lratb.1, Si:ch73-132f6.5 in Danio rerio

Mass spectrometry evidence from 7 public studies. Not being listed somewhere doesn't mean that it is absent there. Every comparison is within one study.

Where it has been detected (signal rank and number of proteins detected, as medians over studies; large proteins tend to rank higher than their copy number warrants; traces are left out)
liver; #1100 of 5200 (1 study)
embryo; #2400 of 5700 (2 studies, 970 to 3800)
sperm; #2300 of 4700 (1 study)
larval trunk; #3700 of 5700 (1 study)
larva; #3900 of 6000 (1 study)

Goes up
zebrafish PAC2 embryonic cell line cultured cells | day 14 (stationary phase) vs day 8 (exponential phase) | 1.6x (n=4)